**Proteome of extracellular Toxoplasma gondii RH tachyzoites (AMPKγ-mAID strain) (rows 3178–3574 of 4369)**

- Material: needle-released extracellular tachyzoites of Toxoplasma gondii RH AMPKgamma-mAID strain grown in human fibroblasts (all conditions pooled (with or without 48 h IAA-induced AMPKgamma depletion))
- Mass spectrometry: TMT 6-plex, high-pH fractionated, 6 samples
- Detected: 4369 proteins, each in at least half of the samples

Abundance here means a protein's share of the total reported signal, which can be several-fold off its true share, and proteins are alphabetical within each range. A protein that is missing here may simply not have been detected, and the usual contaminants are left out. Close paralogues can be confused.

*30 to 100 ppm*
gene	protein_name
TGGT1_201790	FHA domain-containing protein
TGGT1_202310	O-sialoglycoprotein endopeptidase
TGGT1_202960	glycine cleavage H-protein
TGGT1_203690	AP2 domain transcription factor AP2VIIa-5
TGGT1_203860	Uncharacterized protein
TGGT1_204350	GTPase
TGGT1_205030	t-SNARE coiled-coil homology domain-containing protein
TGGT1_205300	Sulfite exporter TauE/SafE protein
TGGT1_205600	zinc finger, C3HC4 type (RING finger) domain-containing protein
TGGT1_205640	Uncharacterized protein
TGGT1_205720	Adenosine/AMP deaminase domain-containing protein
TGGT1_208990	Spp2/MOS2 G-patch domain-containing protein
TGGT1_209080	transport protein particle (trapp) component, bet3 protein
TGGT1_209130	regulator of chromosome condensation (RCC1) repeat-containing protein
TGGT1_209240	RNA methyltransferase
TGGT1_209430	putative 40S ribosomal protein S4
TGGT1_209790	radical SAM domain-containing protein
TGGT1_210750	Ferredoxin-fold anticodon binding domain-containing protein
TGGT1_213060	WD domain, G-beta repeat-containing protein
TGGT1_214740	Uncharacterized protein
TGGT1_214800	Uncharacterized protein
TGGT1_214810	PRA1 family protein
TGGT1_214850	putative 1-deoxy-D-xylulose 5-phosphate reductoisomerase
TGGT1_214870	ribosomal protein L9, N-terminal domain-containing protein
TGGT1_215520	Uncharacterized protein
TGGT1_215920	Uncharacterized protein
TGGT1_216030A	VHS domain-containing protein
TGGT1_216380	phospholipid-translocating P-type ATPase, flippase subfamily protein
TGGT1_216750	Paf1/RNA polymerase II complex component LEO1
TGGT1_217555	Uncharacterized protein
TGGT1_219240	Peptidyl-tRNA hydrolase PTH2 domain-containing protein
TGGT1_220390	Transmembrane protein
TGGT1_221500	dual specificity phosphatase, catalytic domain-containing protein
TGGT1_221590	dual specificity phosphatase, catalytic domain-containing protein
TGGT1_221720	Uncharacterized protein
TGGT1_222440	Transmembrane protein
TGGT1_222800	putative glycogen synthase
TGGT1_223130	tRNA:m(4)X modification enzyme TRM13
TGGT1_223490	Coiled-coil domain-containing protein 86
TGGT1_223580	mediator complex subunit MED4
TGGT1_223630	E2F-associated phosphoprotein
TGGT1_223660	putative 50S ribosomal protein L4
TGGT1_223970	putative translation elongation and release factors (gtpases)
TGGT1_225090	Uncharacterized protein
TGGT1_226470	Alpha/beta hydrolase family protein
TGGT1_226520	LSM domain protein
TGGT1_226780	zinc finger, C3HC4 type (RING finger) domain-containing protein
TGGT1_227850	peptidyl-prolyl cis-trans isomerase, cyclophilin-type domain-containing protein
TGGT1_227860	Small ribosomal subunit protein mS23
TGGT1_230030	WD domain, G-beta repeat-containing protein
TGGT1_230490	phosphatidylinositol-4-phosphate 5-kinase
TGGT1_232430	Kinetochore protein SPC25
TGGT1_232540	FAD binding domain-containing protein
TGGT1_233540	transporter, major facilitator family protein
TGGT1_234510	ankyrin repeat-containing protein
TGGT1_234540	Magnesium transporter NIPA
TGGT1_235660	Transmembrane protein
TGGT1_235905	putative ribonuclease z
TGGT1_236160	Uncharacterized protein
TGGT1_237870	FYVE zinc finger domain-containing protein
TGGT1_238040B	protein disulfide-isomerase domain-containing protein
TGGT1_238110	replication factor a protein 3 protein
TGGT1_240070	RNA recognition motif-containing protein
TGGT1_240380	Clu domain-containing protein
TGGT1_240400	rRNA processing protein
TGGT1_240490	Uncharacterized protein
TGGT1_240740	Sec1 family protein
TGGT1_242460	mitochondrial carrier superfamily protein
TGGT1_245485	microneme protein MIC9
TGGT1_245510	phospholipid-translocating P-type ATPase, flippase subfamily protein
TGGT1_245580	Protein kinase domain-containing protein
TGGT1_246910	putative histone lysine methyltransferase, SET
TGGT1_247040	Uncharacterized protein
TGGT1_248640	regulator of chromosome condensation (RCC1) repeat-containing protein
TGGT1_249010	Protein-lysine N-methyltransferase TGGT1_249010
TGGT1_249840	putative dynein heavy chain 2
TGGT1_249950	Mak16 protein
TGGT1_250680	TBC domain-containing kinase (incomplete catalytic triad)
TGGT1_253350	Uncharacterized protein
TGGT1_253360	t-SNARE coiled-coil homology domain-containing protein
TGGT1_253810	Uncharacterized protein
TGGT1_254210	RNA recognition motif-containing protein
TGGT1_254220	RRM domain-containing protein
TGGT1_254260	COX19 cytochrome c oxidase assembly family protein
TGGT1_255220	AP2 domain transcription factor AP2VIIb-3
TGGT1_255680	YbaK/proline-tRNA ligase associated domain-containing protein
TGGT1_255700	Uncharacterized protein
TGGT1_255895	Bax inhibitor 1, related protein
TGGT1_256820	zinc finger (CCCH type) motif-containing protein
TGGT1_258110	N-acetylglucosaminylphosphatidylinositol deacetylase
TGGT1_258630	Translation initiation factor IF-3 protein
TGGT1_259050	Transmembrane protein
TGGT1_259172	mRNA export factor GLE1
TGGT1_259870	SAC domain-containing protein
TGGT1_260250	cyclin domain protein, cyclin H family protein
TGGT1_260410	Replication factor Mcm10 C-terminal domain-containing protein
TGGT1_260640	autophagy protein apg9 protein
TGGT1_261230	ankyrin repeat-containing protein
TGGT1_261260A	histone lysine demethylase JMJD6a
TGGT1_261470	putative U6 snRNA-associated Sm family protein LSm6
TGGT1_261660	Uncharacterized protein
TGGT1_261760	CDP-alcohol phosphatidyltransferase superfamily protein
TGGT1_261850	putative helicase
TGGT1_262410	WD domain, G-beta repeat-containing protein
TGGT1_262610	Transmembrane protein
TGGT1_263140	SWI2/SNF2-containing protein RAD26
TGGT1_263270	glycerophosphodiester phosphodiesterase family protein
TGGT1_263610	RNA pseudouridine synthase superfamily protein
TGGT1_264140	Uncharacterized protein
TGGT1_264720	Uncharacterized protein
TGGT1_264870	Sodium:neurotransmitter symporter family protein
TGGT1_264940	kelch repeat-containing protein
TGGT1_265460	Ppg3
TGGT1_266010	phosphatidylinositol 3- and 4-kinase
TGGT1_266300	Uncharacterized protein
TGGT1_267530	t-SNARE coiled-coil homology domain-containing protein
TGGT1_267700	Uncharacterized protein
TGGT1_267730	Sugar phosphate transporter domain-containing protein
TGGT1_268600	DNA polymerase epsilon subunit B protein
TGGT1_268690	Transmembrane protein
TGGT1_268710	elongation factor Tu GTP binding domain-containing protein
TGGT1_268900	dense granular protein GRA10
TGGT1_269000	ABC transporter family protein
TGGT1_269330	Apicomplexan specific coiled coil protein
TGGT1_270350	Transmembrane protein
TGGT1_271290	SURP motif domain-containing protein
TGGT1_271360	Uncharacterized protein
TGGT1_272155	Uncharacterized protein
TGGT1_272380	Transmembrane protein
TGGT1_272760	CID domain-containing protein
TGGT1_273050	Uncharacterized protein
TGGT1_273920	putative aldose reductase
TGGT1_275460	Transmembrane protein
TGGT1_275980	coenzyme q (ubiquinone) biosynthesis protein coq4 protein
TGGT1_276100	Uncharacterized protein
TGGT1_278500	ribosomal RNA large subunit methyltransferase J protein
TGGT1_278740	diaminopimelate decarboxylase
TGGT1_278890	Protein CASP
TGGT1_278900	putative protein kinase
TGGT1_280518	Uncharacterized protein
TGGT1_280670	Sugar transport protein
TGGT1_281620	aldo/keto reductase family oxidoreductase
TGGT1_281990	Nicotinamidase
TGGT1_282170	CRAL/TRIO domain protein
TGGT1_285240	3-oxo-5-alpha-steroid 4-dehydrogenase
TGGT1_285540	DNA-directed DNA polymerase
TGGT1_285895	AP2 domain transcription factor AP2V-2
TGGT1_286560	U6 snRNA-associated Sm family protein
TGGT1_288270	Uncharacterized protein
TGGT1_288540	nucleoside transporter protein
TGGT1_288710	Transmembrane protein
TGGT1_289360	Transmembrane protein
TGGT1_289960	Transmembrane protein
TGGT1_290580	ATP-binding cassette G family transporter ABCG89
TGGT1_290650	Uncharacterized protein
TGGT1_290870	patched family protein
TGGT1_290880	DnaJ domain-containing protein
TGGT1_290990	HEAT repeat-containing protein
TGGT1_291030	zinc finger, C3HC4 type (RING finger) domain-containing protein
TGGT1_291080	TATA-box binding protein TBP1
TGGT1_291320	Transmembrane protein
TGGT1_292000	mTERF
TGGT1_294690	rhomboid protease ROM5
TGGT1_297210	Uncharacterized protein
TGGT1_298030	putative Ubiquinol-cytochrome c chaperone
TGGT1_299180	putative prenylated protein
TGGT1_300220	Transmembrane protein
TGGT1_301010	putative serine/threonine protein phosphatase
TGGT1_304460	zinc finger, C3HC4 type (RING finger) domain-containing protein
TGGT1_305230	Uncharacterized protein
TGGT1_305540	Domain of unknown function at the cortex 1 domain-containing protein
TGGT1_305610	Uncharacterized protein
TGGT1_305790	Tyrosine specific protein phosphatases domain-containing protein
TGGT1_305810	Transmembrane protein
TGGT1_305940	peptidyl-prolyl cis-trans isomerase, cyclophilin-type domain-containing protein
TGGT1_306040	CHY zinc finger protein
TGGT1_306270	Transmembrane protein
TGGT1_308810A	rhoptry neck protein RON9
TGGT1_310140	Uncharacterized protein
TGGT1_310500	Uncharacterized protein
TGGT1_310600	heat shock factor binding protein 1 protein
TGGT1_310870	putative integral membrane protein
TGGT1_311905	Uncharacterized protein
TGGT1_312065	Uncharacterized protein
TGGT1_312400	putative exosomal 3-5 exoribonuclease complex subunit
TGGT1_312570	CMGC kinase, MAPK family (ERK) MAPK-1
TGGT1_315130	L-isoaspartyl protein carboxyl methyltransferase family protein
TGGT1_316280	transporter, major facilitator family protein
TGGT1_318340	Uncharacterized protein
TGGT1_318690	RNA recognition motif-containing protein
TGGT1_319550	putative membrane protein C17G8.08c
TGGT1_320130	XRN2-binding (XTBD) domain-containing protein
TGGT1_321340	putative membrane protein

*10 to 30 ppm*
gene_name	protein_name
TGGT1_201720	putative protein c9orf32
TGGT1_201840	aspartyl protease ASP1
TGGT1_202070	Uncharacterized protein
TGGT1_203010	aurora kinase
TGGT1_204100	eIF2 kinase IF2K-C
TGGT1_204550	AMP-dependent synthetase/ligase domain-containing protein
TGGT1_205460	AN1 family Zinc finger domain-containing protein
TGGT1_207120	Sad1/UNC family protein
TGGT1_207710	putative phosphatidylinositol synthase
TGGT1_207940	putative ribosomal protein S9
TGGT1_208550	Transmembrane protein
TGGT1_209090	proteasome maturation factor ump1 protein
TGGT1_209945	Transmembrane protein
TGGT1_210820	Transmembrane protein
TGGT1_211230	putative eukaryotic initiation factor-2B, alpha subunit
TGGT1_211330	methionine aminopeptidase
TGGT1_211400	DEAD/DEAH box helicase domain-containing protein
TGGT1_211470	Fcf2 pre-rRNA processing protein
TGGT1_211700	SAC3/GANP/THP3 conserved domain-containing protein
TGGT1_211890	RAP domain-containing protein
TGGT1_213067	Transmembrane protein
TGGT1_213420	RAP domain-containing protein
TGGT1_213680	MmgE/PrpD family protein
TGGT1_213930	3 exoribonuclease family, domain 1 domain-containing protein
TGGT1_214170	protein geranylgeranyltransferase type II
TGGT1_214990	PAP/OAS1 substrate-binding-related domain-containing protein
TGGT1_215100	PP-loop family protein
TGGT1_216055	Uncharacterized protein
TGGT1_216435	Nucleolar 12, 25 kDa protein
TGGT1_216950	helicase
TGGT1_217410	Transmembrane protein
TGGT1_217430	protease inhibitor PI1
TGGT1_217665	Alba protein
TGGT1_219100	cyclin-dependent kinase regulatory subunit protein
TGGT1_219290	putative F-actin-capping protein subunit beta
TGGT1_219430	tRNA ligase class II core domain (G, H, P, S and T) domain-containing protein
TGGT1_220320	BSD domain-containing protein
TGGT1_220520	Uncharacterized protein
TGGT1_221710	TBC domain-containing protein
TGGT1_221922	NifU family domain-containing protein
TGGT1_222310	THH1/TOM1/TOM3 domain-containing protein
TGGT1_223750	Uncharacterized protein
TGGT1_224160	Adaptor complexes medium subunit family protein
TGGT1_224920	GPI ethanolamine phosphate transferase 2 C-terminal domain-containing protein
TGGT1_225530	metal cation transporter, ZIP family protein
TGGT1_226840	JmjC domain-containing protein
TGGT1_227020	histone deacetylase SIR2
TGGT1_227260	RIO1 family protein
TGGT1_227980	Uncharacterized protein
TGGT1_228040	PPIC-type PPIASE domain-containing protein
TGGT1_228270	Uncharacterized protein
TGGT1_229150	transporter, major facilitator family protein
TGGT1_229340	RAP domain-containing protein
TGGT1_229780	GHMP kinase, N-terminal domain-containing protein
TGGT1_230100	putative membrane protein
TGGT1_230230	Pre-mRNA polyadenylation factor Fip1 domain-containing protein
TGGT1_230570	transporter, major facilitator family protein
TGGT1_230990	Cytidyltransferase-like domain-containing protein
TGGT1_231360	Transmembrane protein
TGGT1_231790	FAM13A-like domain-containing protein
TGGT1_231980	Uncharacterized protein
TGGT1_232210	Uncharacterized protein
TGGT1_232450	SWI2/SNF2-containing protein RAD54
TGGT1_232500	Inner centromere protein ARK-binding domain-containing protein
TGGT1_232610	histone acetyltransferase subunit nua4 protein
TGGT1_233410	Sof1 family domain-containing protein
TGGT1_234350	Hydrolase alpha/beta fold protein
TGGT1_235370	Protein kinase domain-containing protein
TGGT1_235398	DNA double-strand break repair rad50 ATPase
TGGT1_236190	Uncharacterized protein
TGGT1_236240	Tyrosine kinase-like (TKL) protein
TGGT1_236250	regulator of chromosome condensation (RCC1) repeat-containing protein
TGGT1_236260	protein phosphatase 2C domain-containing protein
TGGT1_237020	exonuclease
TGGT1_238170	Uncharacterized protein
TGGT1_240440	Transmembrane protein
TGGT1_241890	Uncharacterized protein
TGGT1_242260	Uncharacterized protein
TGGT1_242435	Uncharacterized protein
TGGT1_242730	guanylate kinase family protein
TGGT1_242800	putative ribosome biogenesis protein NSA2
TGGT1_242880	flavoprotein
TGGT1_243210	DUF862 domain-containing protein
TGGT1_243430	OTU family cysteine protease
TGGT1_243750	tetratricopeptide repeat-containing protein
TGGT1_243780	Cyclin N-terminal domain-containing protein
TGGT1_245650	Transmembrane protein
TGGT1_246960	Metallo-beta-lactamase domain-containing protein
TGGT1_247580	glutaredoxin domain-containing protein
TGGT1_247648	Sybindin family protein
TGGT1_248300	Transmembrane protein
TGGT1_249570	Transmembrane protein
TGGT1_249760	vitamin k epoxide reductase family protein
TGGT1_250040	Transmembrane protein
TGGT1_251460	Uncharacterized protein
TGGT1_251600	putative IMP4 family U3 small nucleolar ribonucleoprotein (snoRNP)
TGGT1_253000	ELMO/CED-12 family protein
TGGT1_253020	Uncharacterized protein
TGGT1_253530	Ribonuclease P/MRP protein subunit POP5
TGGT1_253570	Uncharacterized protein
TGGT1_253940	CAM Kinase family, incomplete catalytic triad
TGGT1_254250	PRELI family protein
TGGT1_254540	CDP-alcohol phosphatidyltransferase superfamily protein
TGGT1_254555	histone lysine acetyltransferase GCN5-A
TGGT1_254630	CMGC kinase
TGGT1_255180	ubiquitin carboxyl-terminal hydrolase
TGGT1_257030	Uncharacterized protein
TGGT1_258160	carbohydrate kinase
TGGT1_258560	Transmembrane protein
TGGT1_258680	TATA-box binding protein TBP2
TGGT1_258700	transporter, major facilitator family protein
TGGT1_258710	T-complex protein 10 domain-containing protein
TGGT1_259860	Myb-like domain-containing protein
TGGT1_259920	Nitric-oxide synthase
TGGT1_260420	HEC/Ndc80p family protein
TGGT1_261475	Uncharacterized protein
TGGT1_262810	iron donor protein CyaY protein
TGGT1_263450	HTH La-type RNA-binding domain-containing protein
TGGT1_263595	RNA-binding protein
TGGT1_263680	Uncharacterized protein
TGGT1_263760	Uncharacterized protein
TGGT1_265470	Uncharacterized protein
TGGT1_266140	peptidase, M50 family protein
TGGT1_266260	Uncharacterized protein
TGGT1_267360	histone deacetylase
TGGT1_267510	Endoplasmic reticulum-based factor for assembly of V-ATPase
TGGT1_267740	Transmembrane protein
TGGT1_268260	Uncharacterized protein
TGGT1_268290	DEAD/DEAH box helicase domain-containing protein
TGGT1_268840	putative N6-adenosine-methyltransferase
TGGT1_269390	CRAL/TRIO domain-containing protein
TGGT1_270700	Transmembrane protein
TGGT1_270740	Cwf15/Cwc15 cell cycle control protein
TGGT1_270750	Uncharacterized protein
TGGT1_270900	ATPase, AAA family protein
TGGT1_272340	Uncharacterized protein
TGGT1_272650	35-cyclic nucleotide phosphodiesterase domain-containing protein
TGGT1_272720	methyltransferase domain-containing protein
TGGT1_273140	radical SAM methylthiotransferase, MiaB/RimO family protein
TGGT1_275610	protein kinase, other
TGGT1_275840	protein phosphatase 2C domain-containing protein
TGGT1_276120	putative histone lysine methyltransferase, SET
TGGT1_277895	ubiquitin carboxyl-terminal hydrolase
TGGT1_278040	G-patch domain-containing protein
TGGT1_278220	Ribosomal protein L46
TGGT1_278270	putative nucleolar protein, structural component of H/ACA snoRNP
TGGT1_278470	START-2 domain protein
TGGT1_279410	Uncharacterized protein
TGGT1_280440	putative ubiquitin conjugating enzyme E2
TGGT1_281545	eukaryotic initiation factor 3, gamma subunit protein
TGGT1_281570	VPS9 domain-containing protein
TGGT1_283860	leucine rich repeat-containing protein
TGGT1_284180	Uncharacterized protein
TGGT1_285272	FAS1 domain-containing protein
TGGT1_285520	RNA cap guanine-N2 methyltransferase
TGGT1_286410	RNA-editing substrate-binding complex 6 protein domain-containing protein
TGGT1_286680	Transmembrane protein
TGGT1_286800	ubiquitinyl hydrolase 1
TGGT1_287970	Uncharacterized protein
TGGT1_288620	Erv1 / Alr family protein
TGGT1_289070	E1-E2 ATPase subfamily protein
TGGT1_289140	putative ribosomal protein l22/l43
TGGT1_289910	Uncharacterized protein
TGGT1_290240	Transcriptional repressor TCF25
TGGT1_291900	Ydr279p family (RNase H2 complex component) protein
TGGT1_293050	sybindin family protein
TGGT1_293820	calpain family cysteine protease domain-containing protein
TGGT1_294830	methyltransferase domain-containing protein
TGGT1_294890	Uncharacterized protein
TGGT1_296950	Transmembrane protein
TGGT1_297220	AMP-binding enzyme domain-containing protein
TGGT1_297330	Transmembrane protein
TGGT1_297730	putative transcription elongation factor 1
TGGT1_298970	LSM3, U6 small nuclear RNA associated isoform 2 family protein
TGGT1_299190	B-box zinc finger domain-containing protein
TGGT1_300040	ubiquitin-conjugating enzyme subfamily protein
TGGT1_301170	SAG-related sequence SRS19D
TGGT1_301222	DNA repair protein Rad4 domain-containing protein
TGGT1_301430	putative septum formation protein maf
TGGT1_306640	t-SNARE coiled-coil homology domain-containing protein
TGGT1_307605	Transmembrane protein
TGGT1_308590	Mov34/MPN/PAD-1 family protein
TGGT1_309070	Uncharacterized protein
TGGT1_309580	transporter, major facilitator family protein
TGGT1_309990	Transmembrane protein
TGGT1_311020	Uncharacterized protein
TGGT1_311810	Uncharacterized protein
TGGT1_312670	Uncharacterized protein
TGGT1_313960	ribosomal protein L19 protein
TGGT1_314422	rhodanese family domain-containing protein
TGGT1_314700	Uncharacterized protein
TGGT1_315120	Transcription initiation factor TFIID 23-30 kDa subunit
TGGT1_315580	Alpha/beta hydrolase family protein
TGGT1_315590	macro domain-containing protein
TGGT1_316450	longevity-assurance protein (LAG1) domain-containing protein
TGGT1_318470	AP2 domain transcription factor AP2IV-4
TGGT1_318720	pyridoxal phosphate enzyme, YggS family protein
TGGT1_318750	deoxyribose-phosphate aldolase
TGGT1_319610	eIF2 kinase IF2K-D (incomplete catalytic triad)
TGGT1_320550	AP5B1 C-terminal domain-containing protein
TGGT1_321370	Uncharacterized protein
TGGT1_321660	putative mannosyltransferase
TGGT1_356400	cAMP-dependent protein kinase
TGGT1_410850	CCD97-like C-terminal domain-containing protein